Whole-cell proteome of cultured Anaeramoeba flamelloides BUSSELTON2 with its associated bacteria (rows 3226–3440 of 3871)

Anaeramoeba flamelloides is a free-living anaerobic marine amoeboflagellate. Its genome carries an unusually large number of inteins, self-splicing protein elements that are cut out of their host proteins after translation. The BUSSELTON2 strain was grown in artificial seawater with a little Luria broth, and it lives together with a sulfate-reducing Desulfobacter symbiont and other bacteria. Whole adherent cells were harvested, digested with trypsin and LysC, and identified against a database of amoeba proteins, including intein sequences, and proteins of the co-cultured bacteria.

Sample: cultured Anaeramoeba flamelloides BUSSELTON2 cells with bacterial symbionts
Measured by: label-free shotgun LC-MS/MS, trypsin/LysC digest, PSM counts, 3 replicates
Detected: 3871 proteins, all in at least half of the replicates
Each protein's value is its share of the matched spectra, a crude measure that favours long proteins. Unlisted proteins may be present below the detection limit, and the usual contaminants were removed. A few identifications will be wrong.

3226. WDP85083.1, MAG: threonine synthase from Desulfobacter sp. — 28 ppm, found in 2 of 3
3227. M0812_23768, Signal peptidase complex subunit 3 — 28 ppm
3228. M0812_27545, EF-hand domain-containing protein — 27 ppm
3229. M0812_08475, Bifunctional dttp/utp pyrophosphatase/methyltransferase protein-related — 27 ppm
3230. M0812_11113, Replication protein a3 — 27 ppm
3231. M0812_06420, Neurofibromin — 27 ppm
3232. M0812_15757, H/ACA ribonucleoprotein complex subunit 2 — 27 ppm
3233. M0812_15917, Peptidase C39-like domain-containing protein — 27 ppm
3234. M0812_24151, Btk-binding protein-related — 27 ppm
3235. M0812_01957, NAD(+) ADP-ribosyltransferase — 27 ppm
3236. M0812_29545, Coiled-coil-helix-coiled-coil-helix domain-containing protein — 27 ppm
3237. M0812_17416, Dystroglycan-related — 27 ppm
3238. M0812_09654, Armadillo repeat-containing protein 4 armc4 — 27 ppm
3239. M0812_03579, Dystroglycan-related — 27 ppm
3240. M0812_02639, Sel1-repeat-containing protein ybeq — 27 ppm
3241. M0812_27077, Sm protein F — 27 ppm
3242. M0812_25630, BTB domain-containing protein — 27 ppm
3243. M0812_13966, Adp-ribosylation factor gtpase-activating protein — 27 ppm
3244. M0812_17072, peptidylprolyl isomerase — 27 ppm
3245. M0812_15201, 5-oxoprolinase (Eurofung)-related — 26 ppm
3246. M0812_15879, Signal recognition particle 9 kDa protein — 26 ppm
3247. M0812_12120, Guanine nucleotide-binding protein g(O) subunit alpha — 26 ppm
3248. M0812_20762, Cap binding protein — 26 ppm
3249. M0812_29332, Maltase — 26 ppm
3250. WDP86109.1, MAG: Tmc redox complex protein TmcD from Desulfobacter sp. — 26 ppm
3251. M0812_21935, BTB domain-containing protein — 26 ppm
3252. M0812_18909, Btk-binding protein-related — 26 ppm
3253. M0812_12140, Ribosome biogenesis protein brx1 — 26 ppm
3254. M0812_20133, FACT complex subunit SSRP1 — 26 ppm
3255. M0812_21123, Dehydrogenases short chain — 26 ppm
3256. M0812_11514, Guanine nucleotide-binding protein g(O) subunit alpha — 26 ppm
3257. M0812_20807, Cappuccino — 26 ppm
3258. M0812_08719, Centaurin/arf — 26 ppm
3259. M0812_28895, Coactosin-like protein — 26 ppm
3260. M0812_02201, Protein pelota homolog — 26 ppm
3261. M0812_20078, F-box domain-containing protein — 26 ppm
3262. M0812_18750, Fibronectin type iii domain-containing 3ba-related — 26 ppm
3263. M0812_27831, Poly(Adp-ribose) glycohydrolase — 26 ppm
3264. M0812_14408, Abc transporter a family member 1-related — 26 ppm
3265. M0812_25443, Mct-1 protein — 26 ppm
3266. M0812_01807, BTB domain-containing protein — 26 ppm
3267. M0812_05543, DNAj — 26 ppm
3268. M0812_20254, Uncharacterized protein — 26 ppm
3269. M0812_29704, Twinfilin — 26 ppm
3270. M0812_16919, Uncharacterized protein — 26 ppm
3271. M0812_28367, Vesicular mannose-binding lectin — 26 ppm
3272. WDP84803.1, MAG: TRAP transporter substrate-binding protein from Desulfobacter sp. — 26 ppm
3273. M0812_03270, Chascon isoform d-related — 26 ppm
3274. M0812_07334, PH domain-containing protein — 26 ppm
3275. M0812_15445, guanylate kinase — 26 ppm
3276. M0812_28517, Triosephosphate isomerase — 26 ppm
3277. M0812_29764, Longevity assurance factor 1 lag1 — 26 ppm
3278. M0812_11839, Gtpase crac1b — 26 ppm
3279. M0812_02943, RNA helicase — 26 ppm
3280. M0812_18544, non-specific serine/threonine protein kinase — 26 ppm
3281. M0812_16121, Arf3-interacting protein — 26 ppm
3282. M0812_18601, Inner membrane protein yaah — 26 ppm
3283. M0812_07954, Gtpase-activating protein — 26 ppm
3284. WDP86244.1, MAG: energy-dependent translational throttle protein EttA from Desulfobacter sp. — 26 ppm
3285. WDP86559.1, MAG: hypothetical protein HUN05_16715 from Desulfobacter sp. — 25 ppm
3286. M0812_27201, Claret isoform a — 25 ppm
3287. M0812_24443, Interferon-related developmental regulator N-terminal domain-containing protein — 25 ppm
3288. M0812_15033, Uncharacterized protein — 25 ppm
3289. M0812_18713, Vacuolar protein sorting-associated protein — 25 ppm
3290. M0812_00086, Polyadenylate-binding protein — 25 ppm
3291. M0812_02565, Vacuolar protein sorting-associated protein 33a — 25 ppm
3292. M0812_03309, Store-operated calcium entry-associated regulatory factor — 25 ppm
3293. WDP87068.1, MAG: nitroreductase family protein from Desulfobacter sp. — 25 ppm
3294. WDP87093.1, MAG: amino acid ABC transporter ATP-binding protein from Desulfobacter sp. — 25 ppm
3295. WDP85144.1, MAG: 6-carboxytetrahydropterin synthase QueD from Desulfobacter sp. — 25 ppm
3296. M0812_27615, Tetratricopeptide repeat protein — 25 ppm
3297. WDP86537.1, MAG: YicC family protein from Desulfobacter sp. — 25 ppm, found in 2 of 3
3298. M0812_25391, Uncharacterized protein — 25 ppm, found in 2 of 3
3299. M0812_13677, BTB domain-containing protein — 25 ppm, found in 2 of 3
3300. WDP87812.1, MAG: hypoxanthine phosphoribosyltransferase from Desulfobacter sp. — 25 ppm, found in 2 of 3
3301. M0812_08213, Talin-1-like protein — 25 ppm, found in 2 of 3
3302. WDP86712.1, MAG: 4-hydroxythreonine-4-phosphate dehydrogenase PdxA from Desulfobacter sp. — 25 ppm, found in 2 of 3
3303. WDP85997.1, MAG: ATP-dependent Clp protease ATP-binding subunit ClpA from Desulfobacter sp. — 25 ppm, found in 2 of 3
3304. M0812_13897, Cytosol non-specific dipeptidase — 25 ppm, found in 2 of 3
3305. M0812_02486, Protein enhancer of sevenless 2b-like protein — 25 ppm, found in 2 of 3
3306. M0812_25011, Dedicator of cytokinesis dock — 25 ppm, found in 2 of 3
3307. M0812_10427, Ubiquitin carboxyl-terminal hydrolase — 25 ppm, found in 2 of 3
3308. WDP83872.1, MAG: CBS domain-containing protein from Desulfobacter sp. — 25 ppm, found in 2 of 3
3309. WDP87324.1, MAG: amidohydrolase from Desulfobacter sp. — 25 ppm, found in 2 of 3
3310. WDP83969.1, MAG: efflux RND transporter periplasmic adaptor subunit from Desulfobacter sp. — 25 ppm, found in 2 of 3
3311. M0812_06108, RNA cytidine acetyltransferase — 25 ppm, found in 2 of 3
3312. M0812_00581, BTB domain-containing protein — 25 ppm, found in 2 of 3
3313. WDP87139.1, MAG: L-seryl-tRNA(Sec) selenium transferase from Desulfobacter sp. — 25 ppm, found in 2 of 3
3314. M0812_08293, Ammecr1 — 25 ppm, found in 2 of 3
3315. WDP84788.1, MAG: iron ABC transporter substrate-binding protein from Desulfobacter sp. — 25 ppm, found in 2 of 3
3316. M0812_23809, Protein diaphanous — 25 ppm, found in 2 of 3
3317. M0812_24964, Phosphatidylinositol-binding clathrin assembly protein lap — 25 ppm, found in 2 of 3
3318. WDP84312.1, MAG: acetate--CoA ligase family protein from Desulfobacter sp. — 25 ppm, found in 2 of 3
3319. WDP87631.1, MAG: ATP-dependent chaperone ClpB from Desulfobacter sp. — 25 ppm, found in 2 of 3
3320. M0812_14708, phosphomevalonate kinase — 25 ppm, found in 2 of 3
3321. M0812_16350, Actin-7-related — 25 ppm, found in 2 of 3
3322. M0812_17262, diphthine methyl ester synthase — 24 ppm
3323. M0812_26133, Uncharacterized protein — 24 ppm
3324. M0812_02905, Endoglycoceramidase — 24 ppm
3325. M0812_26940, Ribosome biogenesis protein BOP1 homolog — 24 ppm
3326. M0812_08173, protein disulfide-isomerase — 24 ppm
3327. M0812_25209, Wd40 repeat protein — 24 ppm, found in 2 of 3
3328. M0812_15934, Vesicular mannose-binding lectin — 24 ppm
3329. M0812_20094, Uncharacterized protein — 24 ppm
3330. M0812_17602, Ankyrin repeat-containing protein — 24 ppm
3331. M0812_00116, Signal peptidase complex subunit 2 — 24 ppm
3332. M0812_04791, mRNA export factor — 24 ppm
3333. M0812_23370, Poly [adp-ribose] polymerase — 24 ppm
3334. M0812_09203, HECT-type E3 ubiquitin transferase — 24 ppm
3335. M0812_12492, Protein/nucleic acid deglycase dj-1 — 24 ppm
3336. M0812_12036, Npc intracellular cholesterol transporter — 24 ppm
3337. M0812_25978, U1 small nuclear ribonucleoprotein a — 24 ppm
3338. M0812_12218, Dd-gdca protein — 24 ppm
3339. M0812_29031, BAP29/BAP31 transmembrane domain-containing protein — 24 ppm
3340. M0812_14813, Duf614 family protein-related — 24 ppm
3341. M0812_16401, Protein psp1 — 24 ppm
3342. M0812_11032, Rap1 gtpase-gdp dissociation stimulator — 23 ppm
3343. M0812_00524, Golgi apparatus membrane protein tvp15 — 23 ppm
3344. M0812_09946, Kinetochore protein SPC25 — 23 ppm
3345. M0812_01342, Btk-binding protein-related — 23 ppm
3346. M0812_15447, Eukaryotic translation initiation factor 4e class ii 2b — 23 ppm
3347. M0812_17756, Uncharacterized protein — 23 ppm
3348. WDP85719.1, MAG: transcription antitermination factor NusB from Desulfobacter sp. — 23 ppm, found in 2 of 3
3349. WDP86128.1, MAG: RNA polymerase sigma factor RpoD from Desulfobacter sp. — 23 ppm
3350. M0812_16537, Fimbrin-2 — 23 ppm
3351. M0812_06020, Adaptor protein complex 1 — 23 ppm
3352. M0812_29985, Sm protein B — 23 ppm
3353. M0812_18440, ATP-dependent RNA helicase — 23 ppm
3354. M0812_23860, DNA-directed RNA polymerase II subunit RPB3 — 23 ppm
3355. M0812_04182, Inner membrane protein yaah — 23 ppm
3356. M0812_04273, Mannosyl-oligosaccharide glucosidase — 23 ppm
3357. M0812_19341, Vesicle-trafficking protein SEC22b — 23 ppm
3358. M0812_04660, Casein kinase II subunit beta — 23 ppm
3359. M0812_15260, Furry-related — 23 ppm
3360. WDP85692.1, MAG: arginine--tRNA ligase from Desulfobacter sp. — 23 ppm
3361. M0812_00293, Signal recognition particle 19 kDa protein — 23 ppm
3362. M0812_17776, Rrp12-like protein — 23 ppm
3363. M0812_11239, Serine/threonine-protein phosphatase 6 regulatory subunit — 23 ppm
3364. M0812_14451, Golgi apparatus membrane protein tvp15 — 23 ppm
3365. M0812_10592, Catechol o-methyltransferase domain-containing protein — 23 ppm
3366. M0812_22944, DNA-dependent protein kinase catalytic subunit — 23 ppm
3367. WDP86556.1, MAG: hypothetical protein HUN05_16700 from Desulfobacter sp. — 23 ppm
3368. M0812_17680, RNA helicase — 23 ppm
3369. M0812_05560, Pep-cterm sorting domain-containing protein — 23 ppm
3370. M0812_12157, Ras-related protein rab-5c — 23 ppm
3371. M0812_14277, E3 ubiquitin-protein ligase trim23 — 23 ppm
3372. M0812_27662, Photosystem I assembly protein Ycf4 — 23 ppm
3373. M0812_24009, Syndapin isoform c — 22 ppm
3374. M0812_27959, RNA polymerase II-associated protein 3 — 22 ppm
3375. M0812_28502, Dd-gdca protein — 22 ppm
3376. M0812_25722, Epsin/ent-related — 22 ppm
3377. M0812_04866, Erad-associated e3 ubiquitin-protein ligase component-related — 22 ppm
3378. WDP84883.1, MAG: acetate kinase from Desulfobacter sp. — 22 ppm
3379. M0812_28000, Leucine-rich repeat protein soc-2 homolog-like protein — 22 ppm
3380. M0812_11228, DNA polymerase delta subunit — 22 ppm
3381. M0812_29057, RNA helicase — 22 ppm
3382. M0812_23408, ENTH domain-containing protein — 22 ppm
3383. M0812_07643, Partner of sld5 — 22 ppm
3384. M0812_11454, Fimbrin/plastin — 22 ppm
3385. WDP86356.1, MAG: acyl-ACP--UDP-N-acetylglucosamine O-acyltransferase from Desulfobacter sp. — 22 ppm
3386. M0812_16411, BTB domain-containing protein — 22 ppm
3387. WDP86620.1, MAG: PTS sugar transporter subunit IIA from Desulfobacter sp. — 22 ppm
3388. M0812_08187, Tandem-95 repeat protein — 22 ppm
3389. M0812_15414, BTB domain-containing protein — 22 ppm
3390. M0812_22820, Elks/rab6-interacting/cast protein — 22 ppm
3391. M0812_02199, Transducin beta-like protein — 22 ppm
3392. M0812_00393, Ankyrin repeat-containing — 22 ppm, found in 2 of 3
3393. M0812_28854, Ribosome maturation protein SBDS — 22 ppm, found in 2 of 3
3394. M0812_05628, H/aca ribonucleoprotein complex subunit — 22 ppm, found in 2 of 3
3395. M0812_16929, Dedicator of cytokinesis — 22 ppm, found in 2 of 3
3396. M0812_12124, tRNA (guanine(26)-N(2))-dimethyltransferase — 22 ppm, found in 2 of 3
3397. M0812_17370, Guanine nucleotide-binding protein g(O) subunit alpha — 22 ppm, found in 2 of 3
3398. M0812_00181, Protein rrp5 — 22 ppm, found in 2 of 3
3399. M0812_09386, Exportin-1 — 22 ppm, found in 2 of 3
3400. M0812_03101, Dedicator of cytokinesis dock — 22 ppm, found in 2 of 3
3401. WDP84431.1, MAG: TRAP transporter substrate-binding protein from Desulfobacter sp. — 22 ppm, found in 2 of 3
3402. M0812_29203, Vacuolar protein sorting-associated protein 11 — 22 ppm, found in 2 of 3
3403. M0812_13670, Uncharacterized protein — 22 ppm, found in 2 of 3
3404. M0812_26844, Target of myb protein — 22 ppm, found in 2 of 3
3405. M0812_30256, Cytosolic fe-s cluster assembly factor — 22 ppm, found in 2 of 3
3406. WDP84675.1, MAG: DUF2959 domain-containing protein from Desulfobacter sp. — 22 ppm, found in 2 of 3
3407. M0812_04280, Alpha-galactosidase — 22 ppm, found in 2 of 3
3408. WDP85711.1, MAG: ribose 5-phosphate isomerase B from Desulfobacter sp. — 22 ppm, found in 2 of 3
3409. M0812_02873, Uncharacterized protein — 22 ppm, found in 2 of 3
3410. WDP87760.1, MAG: acyl-CoA dehydrogenase family protein from Desulfobacter sp. — 22 ppm, found in 2 of 3
3411. M0812_08366, Uncharacterized protein — 22 ppm, found in 2 of 3
3412. M0812_29687, Hydroperoxide reductase — 22 ppm, found in 2 of 3
3413. WDP86570.1, MAG: mannose-1-phosphate guanylyltransferase/mannose-6-phosphate isomerase from Desulfobacter sp. — 22 ppm, found in 2 of 3
3414. M0812_20064, Broad-complex core protein isoform — 22 ppm, found in 2 of 3
3415. M0812_21541, High mobility group protein dsp1 — 22 ppm, found in 2 of 3
3416. WDP84723.1, MAG: GMC family oxidoreductase from Desulfobacter sp. — 22 ppm, found in 2 of 3
3417. M0812_03466, Nuclear segregation protein bfr1 — 22 ppm, found in 2 of 3
3418. WDP87477.1, MAG: amino acid-binding protein from Desulfobacter sp. — 22 ppm, found in 2 of 3
3419. M0812_11762, Protein phosphatase 2 (Formerly 2a) regulatory subunit a beta isoform-related — 22 ppm, found in 2 of 3
3420. WDP86193.1, MAG: nitroreductase family protein from Desulfobacter sp. — 22 ppm, found in 2 of 3
3421. WDP84900.1, MAG: NifB/NifX family molybdenum-iron cluster-binding protein from Desulfobacter sp. — 22 ppm, found in 2 of 3
3422. M0812_05461, Proteasome activator PA28 C-terminal domain-containing protein — 22 ppm, found in 2 of 3
3423. M0812_17765, Kelch repeat domain — 21 ppm, found in 2 of 3
3424. M0812_22444, Metalloprotease — 20 ppm
3425. M0812_19810, alpha-1,2-Mannosidase — 20 ppm
3426. M0812_28145, Phosphatase 2c — 20 ppm
3427. M0812_22413, Vesicle transport v-snare — 20 ppm
3428. M0812_27624, E3 ubiquitin-protein ligase CHFR — 20 ppm
3429. M0812_29542, Carboxypeptidase — 20 ppm
3430. M0812_24040, 2-deoxyglucose-6-phosphate phosphatase — 20 ppm
3431. M0812_10959, Signal peptidase complex subunit 2 — 20 ppm
3432. M0812_11092, Ethanolamine ammonia-lyase heavy chain — 20 ppm
3433. M0812_14447, Fas-associated protein — 20 ppm, found in 2 of 3
3434. M0812_17330, DNA-directed RNA polymerase II subunit RPB3 — 20 ppm
3435. M0812_13315, Cell cycle control protein — 20 ppm
3436. M0812_15538, Protease s28 pro-x carboxypeptidase-related — 20 ppm
3437. M0812_26460, Cathepsin l1 — 20 ppm
3438. M0812_17647, Dynein light chain roadblock — 20 ppm
3439. M0812_19948, UDP-N-acetylglucosamine transferase subunit ALG14 — 20 ppm
3440. M0812_08358, Prophage tail fiber assembly protein — 20 ppm